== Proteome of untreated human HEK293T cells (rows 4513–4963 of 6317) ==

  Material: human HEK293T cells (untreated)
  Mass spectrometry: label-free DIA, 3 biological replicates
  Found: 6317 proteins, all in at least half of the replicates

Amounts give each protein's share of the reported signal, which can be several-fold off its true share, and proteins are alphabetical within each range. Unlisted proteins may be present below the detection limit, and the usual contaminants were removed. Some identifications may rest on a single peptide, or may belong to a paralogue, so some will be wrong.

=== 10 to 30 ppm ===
  ABAT (4-aminobutyrate aminotransferase, mitochondrial)
  ABHD14B (Putative protein-lysine deacylase ABHD14B)
  ABHD16A (Phosphatidylserine lipase ABHD16A)
  ACADS (Short-chain specific acyl-CoA dehydrogenase, mitochondrial)
  ACTR8 (Actin-related protein 8)
  ADAMTS1 (A disintegrin and metalloproteinase with thrombospondin motifs 1)
  ADAT3 (Probable inactive tRNA-specific adenosine deaminase-like protein 3)
  ADI1 (Acireductone dioxygenase)
  ADPGK (ADP-dependent glucokinase)
  AGPAT2 (1-acyl-sn-glycerol-3-phosphate acyltransferase beta)
  AIFM2 (Ferroptosis suppressor protein 1)
  AKAP9 (A-kinase anchor protein 9)
  AKT2 (RAC-beta serine/threonine-protein kinase)
  ALDH1L2 (Mitochondrial 10-formyltetrahydrofolate dehydrogenase)
  ALG11 (GDP-Man:Man(3)GlcNAc(2)-PP-Dol alpha-1,2-mannosyltransferase)
  ALG9 (Alpha-1,2-mannosyltransferase ALG9)
  ALKBH3 (Alpha-ketoglutarate-dependent dioxygenase alkB homolog 3)
  AMMECR1L (AMMECR1-like protein)
  ANAPC16 (Anaphase-promoting complex subunit 16)
  ANKH (Mineralization regulator ANKH)
  ANKRD52 (Serine/threonine-protein phosphatase 6 regulatory ankyrin repeat subunit C)
  ANKZF1 (tRNA endonuclease ANKZF1)
  APOL2 (Apolipoprotein L2)
  ARFGEF3 (Brefeldin A-inhibited guanine nucleotide-exchange protein 3)
  ARFRP1 (ADP-ribosylation factor-related protein 1)
  ARHGAP12 (Rho GTPase-activating protein 12)
  ARIH2 (E3 ubiquitin-protein ligase ARIH2)
  ARL15 (ADP-ribosylation factor-like protein 15)
  ARPIN (Arpin)
  ARRB2 (Beta-arrestin-2)
  ASAP1 (Arf-GAP with SH3 domain, ANK repeat and PH domain-containing protein 1)
  ASPH (Aspartyl/asparaginyl beta-hydroxylase)
  ATG4B (Cysteine protease ATG4B)
  ATP11B (Phospholipid-transporting ATPase IF)
  ATP5IF1 (ATPase inhibitor, mitochondrial)
  ATRN (Attractin)
  ATXN2 (Ataxin-2)
  ATXN3 (Ataxin-3)
  ATXN7L3B (Ataxin-7-like protein 3B)
  AURKA (Aurora kinase A)
  BASP1 (Brain acid soluble protein 1)
  BCKDHA (2-oxoisovalerate dehydrogenase subunit alpha, mitochondrial)
  BCL2L11 (Bcl-2-like protein 11)
  BCORL1 (BCL-6 corepressor-like protein 1)
  BICD1 (BICD1 protein)
  BIRC2 (Baculoviral IAP repeat-containing protein 2)
  BLOC1S3 (Biogenesis of lysosome-related organelles complex 1 subunit 3)
  BLTP2 (Bridge-like lipid transfer protein family member 2)
  BLVRB (Flavin reductase (NADPH))
  C2CD2L (Phospholipid transfer protein C2CD2L)
  C2CD5 (C2 domain-containing protein 5)
  C2orf49 (Ashwin)
  C5orf24 (UPF0461 protein C5orf24)
  CAMK2G (Calcium/calmodulin-dependent protein kinase type II subunit gamma)
  CAPN5 (Calpain-5)
  CASP6 (Caspase-6)
  CASTOR2 (Cytosolic arginine sensor for mTORC1 subunit 2)
  CAVIN1 (Caveolae-associated protein 1)
  CCDC138 (Coiled-coil domain-containing protein 138)
  CCDC141 (Coiled-coil domain-containing protein 141)
  CCDC17 (Coiled-coil domain-containing protein 17)
  CCDC32 (Coiled-coil domain-containing protein 32)
  CCDC51 (Mitochondrial potassium channel)
  CCDC93 (Coiled-coil domain-containing protein 93)
  CCZ1B/CCZ1 (Vacuolar fusion protein CCZ1 homolog B)
  CDC42BPA (Serine/threonine-protein kinase MRCK alpha)
  CDK5RAP1 (Mitochondrial tRNA methylthiotransferase CDK5RAP1)
  CERT1 (Ceramide transfer protein)
  CETN2 (Centrin-2)
  CFAP45 (Cilia- and flagella-associated protein 45)
  CHCHD7 (Coiled-coil-helix-coiled-coil-helix domain-containing protein 7)
  CHMP4A (Charged multivesicular body protein 4a)
  CHURC1-FNTB (Protein farnesyltransferase subunit beta)
  CLN3 (Battenin)
  CLSPN (Claspin)
  CMTR2 (Cap-specific mRNA (nucleoside-2'-O-)-methyltransferase 2)
  CNK3/IPCEF1/CNKSR3 (CNK3/IPCEF1 fusion protein)
  COG8 (Conserved oligomeric Golgi complex subunit 8)
  COMMD6 (COMM domain-containing protein 6)
  COMTD1 (Catechol O-methyltransferase domain-containing protein 1)
  COQ3 (Ubiquinone biosynthesis O-methyltransferase, mitochondrial)
  COQ9 (Ubiquinone biosynthesis protein COQ9, mitochondrial)
  CPTP (Ceramide-1-phosphate transfer protein)
  CRELD1 (Protein disulfide isomerase CRELD1)
  CRTC2 (CREB-regulated transcription coactivator 2)
  CST3 (Cystatin-C)
  CTCF (Transcriptional repressor CTCF)
  CTDP1 (RNA polymerase II subunit A C-terminal domain phosphatase)
  CTSA (Lysosomal protective protein)
  CUL4A (Cullin-4A)
  CWC25 (Pre-mRNA-splicing factor CWC25 homolog)
  CXADR (Coxsackievirus and adenovirus receptor)
  DAP (Death-associated protein 1)
  DCAF1 (DDB1- and CUL4-associated factor 1)
  DCBLD2 (Discoidin, CUB and LCCL domain-containing protein 2)
  DCP1A (mRNA-decapping enzyme 1A)
  DCTN6 (Dynactin subunit 6)
  DGCR8 (Microprocessor complex subunit DGCR8)
  DHPS (Deoxyhypusine synthase)
  DIPK2A (Divergent protein kinase domain 2A)
  DIS3L (DIS3-like exonuclease 1)
  DMAP1 (DNA methyltransferase 1-associated protein 1)
  DMD (Dystrophin)
  DNAJB6 (DnaJ homolog subfamily B member 6)
  DNTTIP1 (Deoxynucleotidyltransferase terminal-interacting protein 1)
  DOCK11 (Dedicator of cytokinesis protein 11)
  DOLPP1 (Dolichyldiphosphatase 1)
  DVL2 (Segment polarity protein dishevelled homolog DVL-2)
  DVL3 (Segment polarity protein dishevelled homolog DVL-3)
  EEF1AKMT2 (EEF1A lysine methyltransferase 2)
  EEF1AKMT4 (EEF1A lysine methyltransferase 4)
  EIF1AD (Probable RNA-binding protein EIF1AD)
  EIF4EBP1 (Eukaryotic translation initiation factor 4E-binding protein 1)
  EMC10 (ER membrane protein complex subunit 10)
  EMC4 (ER membrane protein complex subunit 4)
  ENDOD1 (Endonuclease domain-containing 1 protein)
  EPS8 (Epidermal growth factor receptor kinase substrate 8)
  ERC1 (ELKS/Rab6-interacting/CAST family member 1)
  ERCC1 (DNA excision repair protein ERCC-1)
  EXOC5 (Exocyst complex component 5)
  EXOSC8 (Exosome complex component RRP43)
  EYA3 (Protein phosphatase EYA3)
  FAIM (Fas apoptotic inhibitory molecule 1)
  FAM117B (Protein FAM117B)
  FAM118B (Protein FAM118B)
  FAM177A1 (Protein FAM177A1)
  FAM234A (Protein FAM234A)
  FAM89A (Protein FAM89A)
  FANCA (Fanconi anemia group A protein)
  FBRS (Probable fibrosin-1)
  FBXL12 (F-box/LRR-repeat protein 12)
  FBXL20 (F-box/LRR-repeat protein 20)
  FBXO4 (F-box only protein 4)
  FBXO7 (F-box only protein 7)
  FHIP2A (FHF complex subunit HOOK interacting protein 2A)
  FOXK2 (Forkhead box protein K2)
  FOXO3B (Forkhead box protein O3B)
  FSTL1 (Follistatin-related protein 1)
  FUCA2 (Plasma alpha-L-fucosidase)
  GALT (Galactose-1-phosphate uridylyltransferase)
  GDAP2 (Ganglioside-induced differentiation-associated protein 2)
  GEMIN6 (Gem-associated protein 6)
  GGA2 (ADP-ribosylation factor-binding protein GGA2)
  GHDC (GH3 domain-containing protein)
  GINS1 (DNA replication complex GINS protein PSF1)
  GIT2 (ARF GTPase-activating protein GIT2)
  GLT8D1 (Glycosyltransferase 8 domain-containing protein 1)
  GOLGA5 (Golgin subfamily A member 5)
  GOLIM4 (Golgi integral membrane protein 4)
  GOSR1 (Golgi SNAP receptor complex member 1)
  GPATCH4 (G patch domain-containing protein 4)
  GPD1L (Glycerol-3-phosphate dehydrogenase 1-like protein)
  GPRC5A (Retinoic acid-induced protein 3)
  GRB10 (Growth factor receptor-bound protein 10)
  GSE1 (Genetic suppressor element 1)
  GSKIP (GSK3B-interacting protein)
  GTF2H3 (General transcription factor IIH subunit 3)
  GTSE1 (G2 and S phase-expressed protein 1)
  GUSB (Beta-glucuronidase)
  H3BN98 (40S ribosomal protein S15a)
  HABP4 (Intracellular hyaluronan-binding protein 4)
  HAUS2 (HAUS augmin-like complex subunit 2)
  HEMK2 (Methyltransferase HEMK2)
  HIRA (Protein HIRA)
  HMG20B (SWI/SNF-related matrix-associated actin-dependent regulator of chromatin subfamily E member 1-related)
  HOMER1 (Homer protein homolog 1)
  HPF1 (Histone PARylation factor 1)
  HPS6 (BLOC-2 complex member HPS6)
  HPSE (Heparanase)
  HSPA12A (Heat shock 70 kDa protein 12A)
  HUS1 (Checkpoint protein HUS1)
  HYCC1 (Hyccin)
  ICMT (Protein-S-isoprenylcysteine O-methyltransferase)
  IFI35 (Interferon-induced 35 kDa protein)
  IFT20 (Intraflagellar transport protein 20 homolog)
  IFT25 (Intraflagellar transport protein 25 homolog)
  IFT46 (Intraflagellar transport protein 46 homolog)
  IFT57 (Intraflagellar transport protein 57 homolog)
  ING3 (Inhibitor of growth protein 3)
  IPO13 (Importin-13)
  IQGAP3 (Ras GTPase-activating-like protein IQGAP3)
  ISCU (Iron-sulfur cluster assembly enzyme ISCU)
  ITPR2 (Inositol 1,4,5-trisphosphate-gated calcium channel ITPR2)
  ITSN2 (Intersectin-2)
  JADE3 (Protein Jade-3)
  JMJD4 (2-oxoglutarate and iron-dependent oxygenase JMJD4)
  JUN (Transcription factor Jun)
  KANK1 (KN motif and ankyrin repeat domain-containing protein 1)
  KAT7 (Histone acetyltransferase KAT7)
  KCNH1 (Potassium voltage-gated channel subfamily H member 1)
  KCTD21/KCTD1 (BTB/POZ domain-containing protein KCTD21)
  KDM5B (Lysine-specific demethylase 5B)
  KHDC4 (KH homology domain-containing protein 4)
  KHDRBS3 (KH domain-containing, RNA-binding, signal transduction-associated protein 3)
  KLF16 (Krueppel-like factor 16)
  KLHL13 (Kelch-like protein 13)
  LAMA5 (Laminin subunit alpha-5)
  LARP6 (La-related protein 6)
  LATS1 (Serine/threonine-protein kinase LATS1)
  LEO1 (RNA polymerase-associated protein LEO1)
  LIPT2 (Octanoyl-[acyl-carrier-protein]:protein N-octanoyltransferase LIPT2, mitochondrial)
  LMAN2L (VIP36-like protein)
  LONRF2 (LON peptidase N-terminal domain and RING finger protein 2)
  LRCH2 (Leucine-rich repeat and calponin homology domain-containing protein 2)
  LRCH3 (DISP complex protein LRCH3)
  LRRC8A (Volume-regulated anion channel subunit LRRC8A)
  LZIC (Protein LZIC)
  LZTFL1 (Leucine zipper transcription factor-like protein 1)
  LZTR1 (Leucine-zipper-like transcriptional regulator 1)
  M6PR (Cation-dependent mannose-6-phosphate receptor)
  MADD (MAP kinase-activating death domain protein)
  MAEA (E3 ubiquitin-protein transferase MAEA)
  MAIP1 (m-AAA protease-interacting protein 1, mitochondrial)
  MAN1A2 (Mannosyl-oligosaccharide 1,2-alpha-mannosidase IB)
  MAP1A (Microtubule-associated protein 1A)
  MAP2K3 (Dual specificity mitogen-activated protein kinase kinase 3)
  MAPK8 (Mitogen-activated protein kinase 8)
  MARCHF7 (E3 ubiquitin-protein ligase MARCHF7)
  MBD1 (Methyl-CpG-binding domain protein 1)
  MBD2 (Methyl-CpG-binding domain protein 2)
  MCAM (Cell surface glycoprotein MUC18)
  MCU (Calcium uniporter protein, mitochondrial)
  MED15 (Mediator of RNA polymerase II transcription subunit 15)
  MED24 (Mediator of RNA polymerase II transcription subunit 24)
  MED27 (Mediator of RNA polymerase II transcription subunit 27)
  MED6 (Mediator of RNA polymerase II transcription subunit 6)
  MED7 (Mediator of RNA polymerase II transcription subunit 7)
  MELTF (Melanotransferrin)
  METTL3 (N(6)-adenosine-methyltransferase catalytic subunit METTL3)
  MICU2 (Calcium uptake protein 2, mitochondrial)
  MINK1 (Misshapen-like kinase 1)
  MLF2 (Myeloid leukemia factor 2)
  MNT (Max-binding protein MNT)
  MORC2 (ATPase MORC2)
  MORF4L2 (Mortality factor 4-like protein 2)
  MPDZ (Multiple PDZ domain protein)
  MPRIP (Myosin phosphatase Rho-interacting protein)
  MPV17L2 (Mpv17-like protein 2)
  MRM3 (rRNA methyltransferase 3, mitochondrial)
  MRPL30 (Large ribosomal subunit protein uL30m)
  MRPL33 (Large ribosomal subunit protein bL33m)
  MSI2 (RNA-binding protein Musashi homolog 2)
  MSRB3 (Peptide-methionine (R)-S-oxide reductase)
  MTO1 (5-taurinomethyluridine-[tRNA] synthase subunit MTO1, mitochondrial)
  MVK (Mevalonate kinase)
  MYORG (Myogenesis-regulating glycosidase)
  MZT2A (Mitotic-spindle organizing protein 2A)
  NAGK (N-acetyl-D-glucosamine kinase)
  NCEH1 (Neutral cholesterol ester hydrolase 1)
  NCOA6 (Nuclear receptor coactivator 6)
  NCOR1 (Nuclear receptor corepressor 1)
  NDRG2 (Protein NDRG2)
  NDUFAF4 (NADH dehydrogenase [ubiquinone] 1 alpha subcomplex assembly factor 4)
  NDUFC2-KCTD14/NDUFC2 (NADH dehydrogenase [ubiquinone] 1 subunit C2, isoform 2)
  NEK4 (Serine/threonine-protein kinase Nek4)
  NEMP1 (Nuclear envelope integral membrane protein 1)
  NHSL3 (NHS-like protein 3)
  NIBAN1 (Protein Niban 1)
  NKIRAS1 (NF-kappa-B inhibitor-interacting Ras-like protein 1)
  NOL3 (Nucleolar protein 3)
  NOL8 (Nucleolar protein 8)
  NR2C2AP (Nuclear receptor 2C2-associated protein)
  NSRP1 (Nuclear speckle splicing regulatory protein 1)
  NUB1 (NEDD8 ultimate buster 1)
  ODR4 (Protein odr-4 homolog)
  OGDHL (2-oxoglutarate dehydrogenase-like, mitochondrial)
  OGFOD3 (2-oxoglutarate and iron-dependent oxygenase domain-containing protein 3)
  ORC1 (Origin recognition complex subunit 1)
  ORC2 (Origin recognition complex subunit 2)
  ORC3 (Origin recognition complex subunit 3)
  ORC5 (Origin recognition complex subunit 5)
  ORC6 (Origin recognition complex subunit 6)
  ORMDL3 (ORM1-like protein 3)
  OSBPL10 (Oxysterol-binding protein-related protein 10)
  P3H2 (Prolyl 3-hydroxylase 2)
  P4HTM (Transmembrane prolyl 4-hydroxylase)
  PABIR2 (PABIR family member 2)
  PAK1IP1 (p21-activated protein kinase-interacting protein 1)
  PAN2 (PAN2-PAN3 deadenylation complex catalytic subunit PAN2)
  PANX1 (Pannexin-1)
  PARD6G (Partitioning defective 6 homolog gamma)
  PARP2 (Poly [ADP-ribose] polymerase 2)
  PCF11 (Pre-mRNA cleavage complex 2 protein Pcf11)
  PCGF1 (Polycomb group RING finger protein 1)
  PCSK6 (Proprotein convertase subtilisin/kexin type 6)
  PCTP (Phosphatidylcholine transfer protein)
  PDRG1 (p53 and DNA damage-regulated protein 1)
  PGM2L1 (Glucose 1,6-bisphosphate synthase)
  PHACTR4 (Phosphatase and actin regulator 4)
  PHC2 (Polyhomeotic-like protein 2)
  PHF3 (PHD finger protein 3)
  PHKB (Phosphorylase b kinase regulatory subunit)
  PHRF1 (PHD and RING finger domain-containing protein 1)
  PITPNA (Phosphatidylinositol transfer protein alpha isoform)
  PLCG2 (1-phosphatidylinositol 4,5-bisphosphate phosphodiesterase gamma-2)
  POLE2 (DNA polymerase epsilon subunit 2)
  POLG (DNA polymerase subunit gamma-1)
  POLR1F (DNA-directed RNA polymerase I subunit RPA43)
  POLR3C (DNA-directed RNA polymerase III subunit RPC3)
  POLR3H (DNA-directed RNA polymerase III subunit RPC8)
  POM121 (Nuclear envelope pore membrane protein POM 121)
  POMGNT2 (Protein O-linked-mannose beta-1,4-N-acetylglucosaminyltransferase 2)
  POP5 (Ribonuclease P/MRP protein subunit POP5)
  PPM1A (Protein phosphatase 1A)
  PPP1R8 (Nuclear inhibitor of protein phosphatase 1)
  PPP6R2 (Serine/threonine-protein phosphatase 6 regulatory subunit 2)
  PPRC1 (Peroxisome proliferator-activated receptor gamma coactivator-related protein 1)
  PPT2 (Lysosomal thioesterase PPT2)
  PRKCD (Protein kinase C delta type)
  PRKD3 (Serine/threonine-protein kinase D3)
  PRR12 (Proline-rich protein 12)
  PSEN1 (Presenilin-1)
  PTDSS2 (Phosphatidylserine synthase 2)
  PWWP2A (PWWP domain-containing protein 2A)
  RAB8B (Ras-related protein Rab-8B)
  RAD51 (DNA repair protein RAD51 homolog 1)
  RALGPS2 (Ras-specific guanine nucleotide-releasing factor RalGPS2)
  RAPH1 (Ras-associated and pleckstrin homology domains-containing protein 1)
  RASSF7 (Ras association domain-containing protein 7)
  RBMXL1 (RNA binding motif protein, X-linked-like-1)
  RDH10 (Retinol dehydrogenase 10)
  REPIN1 (DNA-binding protein REPIN1)
  REPS1 (RalBP1-associated Eps domain-containing protein 1)
  RER1 (Protein RER1)
  RGS10 (Regulator of G-protein signaling 10)
  RHOG (Rho-related GTP-binding protein RhoG)
  RIOK1 (Serine/threonine-protein kinase RIO1)
  RIPOR1 (Rho family-interacting cell polarization regulator 1)
  RLIG1 (RNA ligase 1)
  RNF214 (RING finger protein 214)
  RNF34 (E3 ubiquitin-protein ligase RNF34)
  RNGTT (mRNA-capping enzyme)
  RPP21 (Ribonuclease P protein subunit p21)
  RPP38 (Ribonuclease P protein subunit p38)
  RPS6KA1 (Ribosomal protein S6 kinase alpha-1)
  RRAS (Ras-related protein R-Ras)
  RRAS2 (Ras-related protein R-Ras2)
  RSBN1 (Lysine-specific demethylase 9)
  RSBN1L (Lysine-specific demethylase RSBN1L)
  RTN4IP1 (NAD(P)H oxidoreductase RTN4IP1, mitochondrial)
  RXRA (Retinoic acid receptor RXR-alpha)
  SALL2 (Sal-like protein 2)
  SCAF1 (Splicing factor, arginine/serine-rich 19)
  SCO2 (Protein SCO2 homolog, mitochondrial)
  SDE2 (Splicing regulator SDE2)
  SDR39U1 (Epimerase family protein SDR39U1)
  SELENOI (Ethanolaminephosphotransferase 1)
  SELENON (Selenoprotein N)
  SELENOO (Protein adenylyltransferase SelO, mitochondrial)
  SENP8 (Sentrin-specific protease 8)
  SETD3 (Actin-histidine N-methyltransferase)
  SH3BP4 (SH3 domain-binding protein 4)
  SH3PXD2B (SH3 and PX domain-containing protein 2B)
  SIRT2 (NAD-dependent protein deacetylase sirtuin-2)
  SIRT6 (NAD-dependent protein deacylase sirtuin-6)
  SLBP (Histone RNA hairpin-binding protein)
  SLC35D1 (Nucleotide sugar transporter SLC35D1)
  SLC38A2 (Sodium-coupled neutral amino acid symporter 2)
  SMAD4 (Mothers against decapentaplegic homolog 4)
  SMAP1 (Stromal membrane-associated protein 1)
  SMC5 (Structural maintenance of chromosomes protein 5)
  SMG9 (Nonsense-mediated mRNA decay factor SMG9)
  SMO (Protein smoothened)
  SMYD3 (Histone-lysine N-methyltransferase SMYD3)
  SNCA (Alpha-synuclein)
  SNF8 (Vacuolar-sorting protein SNF8)
  SNX30 (Sorting nexin-30)
  SP3 (Transcription factor Sp3)
  SPATS2L (SPATS2-like protein)
  SPECC1 (Cytospin-B)
  SPECC1L (Cytospin-A)
  SPEG (Striated muscle preferentially expressed protein kinase)
  SPIN4 (Spindlin-4)
  SPTB (Spectrin beta chain, erythrocytic)
  SRFBP1 (Serum response factor-binding protein 1)
  SSBP2/SSBP3 (Single-stranded DNA-binding protein 2)
  STAU2 (Double-stranded RNA-binding protein Staufen homolog 2)
  STRN4 (Striatin-4)
  STX4 (Syntaxin-4)
  SUGP2 (SURP and G-patch domain-containing protein 2)
  SYDE1 (Rho GTPase-activating protein SYDE1)
  SYVN1 (E3 ubiquitin-protein ligase synoviolin)
  TACC1 (Transforming acidic coiled-coil-containing protein 1)
  TAF4 (Transcription initiation factor TFIID subunit 4)
  TAF7 (Transcription initiation factor TFIID subunit 7)
  TAGLN (Transgelin)
  TARBP1 (tRNA (guanosine(18)-2'-O)-methyltransferase TARBP1)
  TATDN1 (Deoxyribonuclease TATDN1)
  TCAF2 (TRPM8 channel-associated factor 2)
  TCF3 (Transcription factor E2-alpha)
  TCF4 (Transcription factor 4)
  THAP11 (THAP domain-containing protein 11)
  THAP12 (52 kDa repressor of the inhibitor of the protein kinase)
  THNSL1 (Threonine synthase-like 1)
  TIMM13 (Mitochondrial import inner membrane translocase subunit Tim13)
  TIMM22 (Mitochondrial import inner membrane translocase subunit Tim22)
  TM7SF2 (Delta(14)-sterol reductase TM7SF2)
  TM9SF2 (Transmembrane 9 superfamily member 2)
  TMEM106B (Transmembrane protein 106B)
  TMEM38B (Trimeric intracellular cation channel type B)
  TMEM68 (DGAT1/2-independent enzyme synthesizing storage lipids)
  TNFAIP2 (Tumor necrosis factor alpha-induced protein 2)
  TNRC6B (Trinucleotide repeat-containing gene 6B protein)
  TPD52L1 (Tumor protein D53)
  TPST2 (Protein-tyrosine sulfotransferase 2)
  TRIM11 (E3 ubiquitin-protein ligase TRIM11)
  TRIM23 (E3 ubiquitin-protein ligase TRIM23)
  TRIM65 (E3 ubiquitin-protein ligase TRIM65)
  TRIP10 (Cdc42-interacting protein 4)
  TSPYL2 (Testis-specific Y-encoded-like protein 2)
  TTC28 (Tetratricopeptide repeat protein 28)
  TTC5 (Tetratricopeptide repeat protein 5)
  TTF2 (Transcription termination factor 2)
  TXNDC9 (Thioredoxin domain-containing protein 9)
  TYSND1 (Peroxisomal leader peptide-processing protease)
  UBE2H (Ubiquitin-conjugating enzyme E2 H)
  UBL7 (Ubiquitin-like protein 7)
  UBR2 (E3 ubiquitin-protein ligase UBR2)
  UBXN2A (UBX domain-containing protein 2A)
  UBXN4 (UBX domain-containing protein 4)
  UFSP2 (Ufm1-specific protease 2)
  UHRF2 (E3 ubiquitin-protein ligase UHRF2)
  UPP1 (Uridine phosphorylase 1)
  UTP23 (rRNA-processing protein UTP23 homolog)
  VIPAS39 (Spermatogenesis-defective protein 39 homolog)
  VPS37C (Vacuolar protein sorting-associated protein 37C)
  VPS39 (Vam6/Vps39-like protein)
  VPS50 (Syndetin)
  WAC (WW domain-containing adapter protein with coiled-coil)
  WDFY1 (WD repeat and FYVE domain-containing protein 1)
  WDR26 (WD repeat-containing protein 26)
  WDR91 (WD repeat-containing protein 91)
  XPO6 (Exportin-6)
  XRCC3 (DNA repair protein XRCC3)
  YBEY (Endoribonuclease YbeY)
  YIPF2 (Protein YIPF2)
  ZBED1 (E3 SUMO-protein ligase ZBED1)
  ZBTB33 (Transcriptional regulator Kaiso)
  ZC3H8 (Zinc finger CCCH domain-containing protein 8)
  ZCCHC3 (Zinc finger CCHC domain-containing protein 3)
  ZFC3H1 (Zinc finger C3H1 domain-containing protein)
  ZNF143 (Zinc finger protein 143)
  ZNF263 (Zinc finger protein 263)
  ZNF280C (Zinc finger protein 280C)
  ZNF428 (Zinc finger protein 428)
  ZNF451 (E3 SUMO-protein ligase ZNF451)
  ZNF512 (Zinc finger protein 512)
  ZNF593 (Zinc finger protein 593)
  ZNF687 (Zinc finger protein 687)
  ZNF800 (Zinc finger protein 800)
  ZNFX1 (NFX1-type zinc finger-containing protein 1)